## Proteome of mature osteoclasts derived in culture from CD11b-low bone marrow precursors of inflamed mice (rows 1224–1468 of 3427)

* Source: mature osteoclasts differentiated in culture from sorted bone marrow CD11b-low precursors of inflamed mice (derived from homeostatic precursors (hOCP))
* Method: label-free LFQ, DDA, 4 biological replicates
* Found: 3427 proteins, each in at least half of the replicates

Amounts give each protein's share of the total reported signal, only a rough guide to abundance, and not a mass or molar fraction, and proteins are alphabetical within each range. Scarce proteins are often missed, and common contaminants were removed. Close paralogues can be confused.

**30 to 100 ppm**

| gene | protein name |
| --- | --- |
| Aaas | Aladin |
| Abcf2 | ATP-binding cassette sub-family F member 2 |
| Ablim1 | Actin-binding LIM protein 1 |
| Acad9 | Complex I assembly factor ACAD9, mitochondrial |
| Acbd3 | Golgi resident protein GCP60 |
| Acsl4 | Long-chain-fatty-acid--CoA ligase 4 |
| Adprh | ADP-ribosylhydrolase ARH1 |
| Adrm1 | Proteasomal ubiquitin receptor ADRM1 |
| Agk | Acylglycerol kinase, mitochondrial |
| Agpat4 | 1-acyl-sn-glycerol-3-phosphate acyltransferase delta |
| Aldh3b1 | Aldehyde dehydrogenase family 3 member B1 |
| Alox5ap | Arachidonate 5-lipoxygenase-activating protein |
| Anp32e | Acidic leucine-rich nuclear phosphoprotein 32 family member E |
| Ap1m1 | AP-1 complex subunit mu-1 |
| Ap2a1 | AP-2 complex subunit alpha-1 |
| Ap3m1 | AP-3 complex subunit mu-1 |
| Apool | MICOS complex subunit Mic27 |
| Arf4 | ADP-ribosylation factor 4 |
| Arf5 | ADP-ribosylation factor 5 |
| Arfgap2 | ADP-ribosylation factor GTPase-activating protein 2 |
| Arhgef7 | Rho guanine nucleotide exchange factor 7 |
| Arl8a | ADP-ribosylation factor-like protein 8A |
| Atad1 | Outer mitochondrial transmembrane helix translocase |
| Atp6ap2 | Renin receptor |
| Atxn2l | Ataxin-2-like protein |
| Blmh | Bleomycin hydrolase |
| Bop1 | Ribosome biogenesis protein BOP1 |
| Bpnt1 | 3'(2'),5'-bisphosphate nucleotidase 1 |
| Btf3l4 | Transcription factor BTF3 homolog 4 |
| Btk | Tyrosine-protein kinase BTK |
| C1qbp | Complement component 1 Q subcomponent-binding protein, mitochondrial |
| Camk2d | Calcium/calmodulin-dependent protein kinase type II subunit delta |
| Ccar1 | Cell division cycle and apoptosis regulator protein 1 |
| Ccar2 | Cell cycle and apoptosis regulator protein 2 |
| Cdk6 | Cyclin-dependent kinase 6 |
| Celf1 | CUGBP Elav-like family member 1 |
| Cfdp1 | Craniofacial development protein 1 |
| Chordc1 | Cysteine and histidine-rich domain-containing protein 1 |
| Coa3 | Cytochrome c oxidase assembly factor 3 homolog, mitochondrial |
| Colgalt1 | Procollagen galactosyltransferase 1 |
| Comtd1 | Catechol O-methyltransferase domain-containing protein 1 |
| Cops2 | COP9 signalosome complex subunit 2 |
| Cops3 | COP9 signalosome complex subunit 3 |
| Cops4 | COP9 signalosome complex subunit 4 |
| Cox15 | Heme A synthase COX15 |
| Cryl1 | Lambda-crystallin homolog |
| Csf1r | Macrophage colony-stimulating factor 1 receptor |
| Cstf2 | Cleavage stimulation factor subunit 2 |
| Ctsc | Dipeptidyl peptidase 1 |
| Dap | Death-associated protein 1 |
| Ddx18 | ATP-dependent RNA helicase DDX18 |
| Ddx39a | ATP-dependent RNA helicase DDX39A |
| Dek | Protein DEK |
| Dhfr | Dihydrofolate reductase |
| Dhrs1 | Dehydrogenase/reductase SDR family member 1 |
| Dnaja3 | DnaJ homolog subfamily A member 3, mitochondrial |
| Dnmt3a | DNA (cytosine-5)-methyltransferase 3A |
| Drg1 | Developmentally-regulated GTP-binding protein 1 |
| Drg2 | Developmentally-regulated GTP-binding protein 2 |
| Dusp3 | Dual specificity protein phosphatase 3 |
| Ebna1bp2 | Probable rRNA-processing protein EBP2 |
| Ecpas | Proteasome adapter and scaffold protein ECM29 |
| Edc4 | Enhancer of mRNA-decapping protein 4 |
| Eif5 | Eukaryotic translation initiation factor 5 |
| Elob | Elongin-B |
| Eloc | Elongin-C |
| Emb | Embigin |
| Ephx2 | Bifunctional epoxide hydrolase 2 |
| Erap1 | Endoplasmic reticulum aminopeptidase 1 |
| Esyt2 | Extended synaptotagmin-2 |
| Faf2 | FAS-associated factor 2 |
| Fam162a | Protein FAM162A |
| Fcer1g | High affinity immunoglobulin epsilon receptor subunit gamma |
| Fdps | Farnesyl pyrophosphate synthase |
| Fdxr | NADPH:adrenodoxin oxidoreductase, mitochondrial |
| Fhod1 | FH1/FH2 domain-containing protein 1 |
| Fkbp15 | FK506-binding protein 15 |
| Fkbp8 | Peptidyl-prolyl cis-trans isomerase FKBP8 |
| Fnbp1l | Formin-binding protein 1-like |
| Fxr1 | RNA-binding protein FXR1 |
| Fyb1 | FYN-binding protein 1 |
| G3bp2 | Ras GTPase-activating protein-binding protein 2 |
| Galk2 | N-acetylgalactosamine kinase |
| Galnt7 | N-acetylgalactosaminyltransferase 7 |
| Gga1 | ADP-ribosylation factor-binding protein GGA1 |
| Gga2 | ADP-ribosylation factor-binding protein GGA2 |
| Ghitm | Growth hormone-inducible transmembrane protein |
| Gla | Alpha-galactosidase A |
| Gnaq | Guanine nucleotide-binding protein G(q) subunit alpha |
| Golga2 | Golgin subfamily A member 2 |
| Gpx1 | Glutathione peroxidase 1 |
| Gtf2i | General transcription factor II-I |
| H6pd | GDH/6PGL endoplasmic bifunctional protein |
| Hccs | Holocytochrome c-type synthase |
| Heatr1 | HEAT repeat-containing protein 1 |
| Hmgb3 | High mobility group protein B3 |
| Hnrnpdl | Heterogeneous nuclear ribonucleoprotein D-like |
| Hnrnph2 | Heterogeneous nuclear ribonucleoprotein H2 |
| Hsph1 | Heat shock protein 105 kDa |
| Ifi204 | Interferon-activable protein 204 |
| Ifitm3 | Interferon-induced transmembrane protein 3 |
| Ilf2 | Interleukin enhancer-binding factor 2 |
| Ilf3 | Interleukin enhancer-binding factor 3 |
| Ipo4 | Importin-4 |
| Irf2bp2 | Interferon regulatory factor 2-binding protein 2 |
| Isyna1 | Inositol-3-phosphate synthase 1 |
| Itsn2 | Intersectin-2 |
| Ivd | Isovaleryl-CoA dehydrogenase, mitochondrial |
| Larp4b | La-related protein 4B |
| Lbr | Delta(14)-sterol reductase LBR |
| Lgmn | Legumain |
| Lpp | Lipoma-preferred partner homolog |
| Lsm4 | U6 snRNA-associated Sm-like protein LSm4 |
| Lsm5 | U6 snRNA-associated Sm-like protein LSm5 |
| Lypla2 | Acyl-protein thioesterase 2 |
| Magoh/Magohb | Protein mago nashi homolog |
| Map4k4 | Mitogen-activated protein kinase kinase kinase kinase 4 |
| Mapk1 | Mitogen-activated protein kinase 1 |
| Marcksl1 | MARCKS-related protein |
| Mbnl1 | Muscleblind-like protein 1 |
| Mcm5 | DNA replication licensing factor MCM5 |
| Mcm6 | DNA replication licensing factor MCM6 |
| Memo1 | Protein MEMO1 |
| Metap2 | Methionine aminopeptidase 2 |
| Mff | Mitochondrial fission factor |
| Mix23 | Protein MIX23 |
| Mrpl37 | Large ribosomal subunit protein mL37 |
| Mrpl40 | Large ribosomal subunit protein mL40 |
| Mrps30 | Large ribosomal subunit protein mL65 |
| Mrps34 | Small ribosomal subunit protein mS34 |
| Msi2 | RNA-binding protein Musashi homolog 2 |
| Mtnd5 | NADH-ubiquinone oxidoreductase chain 5 |
| Mtrex | Exosome RNA helicase MTR4 |
| Mydgf | Myeloid-derived growth factor |
| Naa25 | N-alpha-acetyltransferase 25, NatB auxiliary subunit |
| Ncf2 | Neutrophil cytosol factor 2 |
| Ndufb11 | NADH dehydrogenase [ubiquinone] 1 beta subcomplex subunit 11, mitochondrial |
| Ndufs5 | NADH dehydrogenase [ubiquinone] iron-sulfur protein 5 |
| Ndufs7 | NADH dehydrogenase [ubiquinone] iron-sulfur protein 7, mitochondrial |
| Nedd8 | Ubiquitin-like protein NEDD8 |
| Nifk | MKI67 FHA domain-interacting nucleolar phosphoprotein |
| Nip7 | 60S ribosome subunit biogenesis protein NIP7 homolog |
| Nipsnap2 | Protein NipSnap homolog 2 |
| Nipsnap3b | Protein NipSnap homolog 3B |
| Npc1 | NPC intracellular cholesterol transporter 1 |
| Npm3 | Nucleoplasmin-3 |
| Nup50 | Nuclear pore complex protein Nup50 |
| Pafah1b2 | Platelet-activating factor acetylhydrolase IB subunit alpha2 |
| Pcca | Propionyl-CoA carboxylase alpha chain, mitochondrial |
| Pck2 | Phosphoenolpyruvate carboxykinase [GTP], mitochondrial |
| Pcmt1 | Protein-L-isoaspartate(D-aspartate) O-methyltransferase |
| Pcnp | PEST proteolytic signal-containing nuclear protein |
| Pcyox1 | Prenylcysteine oxidase 1 |
| Pds5a | Sister chromatid cohesion protein PDS5 homolog A |
| Pes1 | Pescadillo homolog |
| Pfdn2 | Prefoldin subunit 2 |
| Pi4k2a | Phosphatidylinositol 4-kinase type 2-alpha |
| Picalm | Phosphatidylinositol-binding clathrin assembly protein |
| Pin4 | Peptidyl-prolyl cis-trans isomerase NIMA-interacting 4 |
| Plod3 | Multifunctional procollagen lysine hydroxylase and glycosyltransferase LH3 |
| Plrg1 | Pleiotropic regulator 1 |
| Polr2a | DNA-directed RNA polymerase II subunit RPB1 |
| Ppif | Peptidyl-prolyl cis-trans isomerase F, mitochondrial |
| Ppp3ca | Protein phosphatase 3 catalytic subunit alpha |
| Ppp5c | Serine/threonine-protein phosphatase 5 |
| Prkaca | cAMP-dependent protein kinase catalytic subunit alpha |
| Prpf31 | U4/U6 small nuclear ribonucleoprotein Prp31 |
| Prrc1 | Protein PRRC1 |
| Psmb5 | Proteasome subunit beta type-5 |
| Psmd5 | 26S proteasome non-ATPase regulatory subunit 5 |
| Psmd9 | 26S proteasome non-ATPase regulatory subunit 9 |
| Pspc1 | Paraspeckle component 1 |
| Ptcd3 | Small ribosomal subunit protein mS39 |
| Ptpn18 | Tyrosine-protein phosphatase non-receptor type 18 |
| Ptrh2 | Peptidyl-tRNA hydrolase 2, mitochondrial |
| Qki | KH domain-containing RNA-binding protein QKI |
| Rab31 | Ras-related protein Rab-31 |
| Raph1 | Ras association (RalGDS/AF-6) and pleckstrin homology domains 1 |
| Rasa4 | Ras GTPase-activating protein 4 |
| Raver1 | Ribonucleoprotein PTB-binding 1 |
| Rbm8a | RNA-binding protein 8A |
| Rexo2 | Oligoribonuclease, mitochondrial |
| Rpl36 | Large ribosomal subunit protein eL36 |
| Rrm1 | Ribonucleoside-diphosphate reductase large subunit |
| Sart1 | U4/U6.U5 tri-snRNP-associated protein 1 |
| Scamp2 | Secretory carrier-associated membrane protein 2 |
| Scamp3 | Secretory carrier-associated membrane protein 3 |
| Sec13 | Protein SEC13 homolog |
| Sec62 | Translocation protein SEC62 |
| Sec63 | Translocation protein SEC63 homolog |
| Serpinb8 | Serpin B8 |
| Sf3a2 | Splicing factor 3A subunit 2 |
| Sf3b5 | Splicing factor 3B subunit 5 |
| Sh3pxd2b | SH3 and PX domain-containing protein 2B |
| Slirp | SRA stem-loop-interacting RNA-binding protein, mitochondrial |
| Smarca4 | SWI/SNF-related matrix-associated actin-dependent regulator of chromatin subfamily A member 4 |
| Smc3 | Structural maintenance of chromosomes protein 3 |
| Snrpe | Small nuclear ribonucleoprotein E |
| Snx6 | Sorting nexin-6 |
| Sqstm1 | Sequestosome-1 |
| Ssbp1 | Single-stranded DNA-binding protein, mitochondrial |
| Ssr1 | Translocon-associated protein subunit alpha |
| Stat1 | Signal transducer and activator of transcription 1 |
| Steap3 | Metalloreductase STEAP3 |
| Stk24 | Serine/threonine-protein kinase 24 |
| Stk4 | Serine/threonine-protein kinase 4 |
| Stt3b | Dolichyl-diphosphooligosaccharide--protein glycosyltransferase subunit STT3B |
| Stx12 | Syntaxin-12 |
| Stxbp2 | Syntaxin-binding protein 2 |
| Stxbp3 | Syntaxin-binding protein 3 |
| Sub1 | Activated RNA polymerase II transcriptional coactivator p15 |
| Sugt1 | Protein SGT1 homolog |
| Tap1 | Antigen peptide transporter 1 |
| Tap2 | Antigen peptide transporter 2 |
| Tbrg4 | FAST kinase domain-containing protein 4 |
| Tfg | TFG protein |
| Tmx1 | Thioredoxin-related transmembrane protein 1 |
| Tmx3 | Protein disulfide-isomerase TMX3 |
| Tnpo1 | Transportin-1 |
| Top2a | DNA topoisomerase 2-alpha |
| Top2b | DNA topoisomerase 2-beta |
| Tpd52 | Tumor protein D52 |
| Tpd52l2 | Tumor protein D54 |
| Trim25 | E3 ubiquitin/ISG15 ligase TRIM25 |
| Trnt1 | CCA tRNA nucleotidyltransferase 1, mitochondrial |
| Trpv2 | Transient receptor potential cation channel subfamily V member 2 |
| Tsfm | Elongation factor Ts, mitochondrial |
| Tsn | Translin |
| Tuba1a/Tuba3a | Tubulin alpha-1A chain |
| Twf1 | Twinfilin-1 |
| Txndc12 | Thioredoxin domain-containing protein 12 |
| Txndc17 | Thioredoxin domain-containing protein 17 |
| Uba2 | SUMO-activating enzyme subunit 2 |
| Ubap2 | Ubiquitin-associated protein 2 |
| Ubtf | Nucleolar transcription factor 1 |
| Ubxn4 | UBX domain-containing protein 4 |
| Uchl3/Uchl4 | Ubiquitin carboxyl-terminal hydrolase isozyme L3 |
| Uchl5 | Ubiquitin carboxyl-terminal hydrolase isozyme L5 |
| Umps | Uridine 5'-monophosphate synthase |
| Usp4 | Ubiquitin carboxyl-terminal hydrolase 4 |
| Vat1 | Synaptic vesicle membrane protein VAT-1 homolog |
| Vma22 | Vacuolar ATPase assembly protein VMA22 |
| Vps4b | Vacuolar protein sorting-associated protein 4B |
| Wdr5 | WD repeat-containing protein 5 |
| Zmpste24 | CAAX prenyl protease 1 homolog |